**Pentatricopeptide repeat-containing protein At1g02150 (At1g02150), Arabidopsis thaliana**

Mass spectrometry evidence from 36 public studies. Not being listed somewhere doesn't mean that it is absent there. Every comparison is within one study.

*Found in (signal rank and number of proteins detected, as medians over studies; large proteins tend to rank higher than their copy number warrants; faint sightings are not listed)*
- rosette	no. 1100 of 3100 (4 studies, 920 to 1500)
- seedling	no. 1300 of 4500 (16 studies, middle half 1100 to 1600)
- shoot	no. 1400 of 4400 (5 studies, 1200 to 2300)
- whole plant	no. 1800 of 4600 (5 studies, 1100 to 4400)
- root	no. 2400 of 7600 (3 studies, 1000 to 5300)
- leaf	no. 1500 of 3200 (4 studies, 1000 to 3000)
- cultured cells	no. 2100 of 3500 (1 study)

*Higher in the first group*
- seeds of Arabidopsis thaliana accession Col-0; imbibed (48 h) vs after-ripened seeds, monosomal fraction: 7.6-fold (n=3)
- seeds of Arabidopsis thaliana accession Col-0; imbibed (48 h) vs freshly harvested seeds, polysomal fraction: 9.4-fold (n=3)
- seedlings of Arabidopsis thaliana Col-0; clpc1 mutant vs wild type: 2.2-fold (n=3)

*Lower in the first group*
- leaves of 28-day-old Arabidopsis thaliana plants; pNHP2 line vs wild type: 1.6-fold (n=3)
- seeds of Arabidopsis thaliana accession Cvi-0 vs seeds of Arabidopsis thaliana accession Col-0; Cvi-0 vs Col-0, imbibed seeds, monosomal fraction: 5.3-fold (n=3)
- seeds of Arabidopsis thaliana accession Cvi-0 vs seeds of Arabidopsis thaliana accession Col-0; Cvi-0 vs Col-0, imbibed seeds, polysomal fraction: 2.5-fold (n=3)
- seedlings of Arabidopsis thaliana Col-0; 150 mM NaCl for 2 days vs untreated, in Col-0: 3.2-fold (n=3)
- 6-day-old Arabidopsis thaliana Col-0 seedlings; lincomycin vs untreated, in Col-0: 5.4-fold (n=3)
- 6-day-old Arabidopsis thaliana gun1-102 mutant seedlings; lincomycin vs untreated, in gun1-102 mutant: 4-fold (n=3)
- Arabidopsis thaliana Col-0 plants; carbon starvation vs control with carbon: 2.9-fold (n=4)
- Arabidopsis thaliana Col-0 plants; nitrogen starvation vs control with nitrogen: 7.3-fold (n=4)
- Arabidopsis thaliana plants; carbon starvation vs control with carbon, in atg5 knockout: 4.5-fold (n=4)
- Arabidopsis thaliana plants; nitrogen starvation vs control with nitrogen, in atg5 knockout: 13-fold (n=4); this study has 4 more such comparisons